aceK Isocitrate dehydrogenase kinase/phosphatase, Pseudomonas aeruginosa [Q9I3W8]

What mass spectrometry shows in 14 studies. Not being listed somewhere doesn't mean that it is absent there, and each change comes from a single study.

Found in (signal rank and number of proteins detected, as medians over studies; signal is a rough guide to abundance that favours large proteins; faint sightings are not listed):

- cultured cells (Pseudomonas aeruginosa with Pseudomonas phage WCHPA-P1) — no. 1600 of 3400 (1 study)
- cultured cells — no. 1500 of 2800 (13 studies, middle half 1200 to 1700)

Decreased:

- Pseudomonas aeruginosa UCBPP-PA14 cells in MOPS minimal medium | nutrient-replete growth vs 48 h nitrogen starvation | 2x (n=4)